== Compounds identified in pork muscle (Sus scrofa) by untargeted LC-MS/MS ==

Pork skeletal muscle was analysed by untargeted liquid chromatography–tandem mass spectrometry in a survey of foods. Names come from matching fragmentation spectra to public libraries and cover only a few of the metabolites present.

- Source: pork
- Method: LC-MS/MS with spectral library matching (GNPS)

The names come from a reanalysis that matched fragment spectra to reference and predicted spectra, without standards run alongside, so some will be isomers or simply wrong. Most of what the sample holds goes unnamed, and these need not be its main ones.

- Carnosine
- Glycerophosphocholine
- Histidine
- Phenylalanine
- Tryptophan
- Tyrosine

Carnosine, a histidine-containing dipeptide abundant in skeletal muscle, is named together with its precursor histidine. Glycerophosphocholine, a product of membrane phospholipid turnover, is also identified.